Arabidopsis thaliana PLDDELTA – Phospholipase D delta

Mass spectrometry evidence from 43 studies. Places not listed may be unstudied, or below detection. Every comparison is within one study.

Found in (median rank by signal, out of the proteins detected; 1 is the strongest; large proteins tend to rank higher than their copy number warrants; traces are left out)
root: #780 of 5700 (6 studies, 250 to 1400)
seed: #940 of 7800 (1 study)
leaf epidermis: #1000 of 3700 (1 study)
leaf epidermis (Arabidopsis thaliana with Fusarium graminearum): #1300 of 3600 (1 study)
seedling: #1700 of 4300 (13 studies, middle half 1400 to 2100)
leaf: #1500 of 3100 (5 studies, 1100 to 1900)
shoot: #1900 of 4400 (5 studies, 1000 to 2400)
mature pollen: #1900 of 3700 (1 study)
cultured cells: #2300 of 5100 (2 studies, 2300 to 2400)
cell suspension culture: #2400 of 4800 (1 study)
whole plant: #2700 of 4600 (5 studies, 1000 to 6600)
rosette: #2600 of 3800 (3 studies, 1000 to 2900)

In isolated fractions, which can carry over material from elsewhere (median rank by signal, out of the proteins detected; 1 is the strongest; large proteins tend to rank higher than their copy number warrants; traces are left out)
root, plasma membrane: #220 of 4800 (1 study)
leaf, membranes: #300 of 1500 (1 study)
seed, polysomes: #640 of 5300 (1 study)
seed, monosomes: #800 of 6300 (1 study)
inflorescence, nuclei-enriched extract: #670 of 3200 (1 study)

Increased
bpg2 mutant with heterozygous uS10c deletion vs wild type, in 3-day-old Arabidopsis thaliana seedlings: 1.7-fold (n=3)
150 mM NaCl for 2 days vs untreated, in Col-0, in seedlings of Arabidopsis thaliana Col-0: 2.7-fold (n=3)
lincomycin vs untreated, in gun1-102 mutant, in 6-day-old Arabidopsis thaliana gun1-102 mutant seedlings: 2-fold (n=3)
carbon starvation vs control with carbon, in Arabidopsis thaliana Col-0 plants: 1.8-fold (n=4)
nitrogen starvation vs control with nitrogen, in Arabidopsis thaliana Col-0 plants: 2.1-fold (n=4)
carbon starvation vs control with carbon, in atg5 knockout, in Arabidopsis thaliana plants: 2-fold (n=4)
carbon starvation vs control with carbon, in atg8 nine-gene mutant, in Arabidopsis thaliana plants: 1.7-fold (n=4)

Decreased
10 mM KNO3 vs 1 mM KNO3, in Col-0 wild type, in roots of 11-day-old Arabidopsis thaliana seedlings: 1.7-fold (n=4)
10 mM KNO3 vs 1 mM KNO3, in anac mutant, in roots of 11-day-old Arabidopsis thaliana seedlings: 1.7-fold (n=3)
proUBQ10::sfGFP-MfnG (OMY-producing) vs wild type, in roots of 14-day-old Arabidopsis thaliana seedlings grown on MS Gelzan plates: 1.6-fold (n=3)

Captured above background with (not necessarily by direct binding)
TurboID-YFP-LTI6b pull-down vs no-bait background control, in Col-0, in streptavidin pull-downs from 5-day-old Arabidopsis thaliana whole seedlings: quantified only in Col-0 LTI6b bait (n=3)
TurboID-YFP-LTI6b pull-down vs untagged rhm1-1 background, in streptavidin pull-downs from biotin-treated rhm1-1 mutant seedlings expressing TurboID-YFP-LTI6b vs streptavidin pull-downs from biotin-treated rhm1-1 mutant seedlings without TurboID construct: quantified only in LTI6b in rhm1-1 (n=3)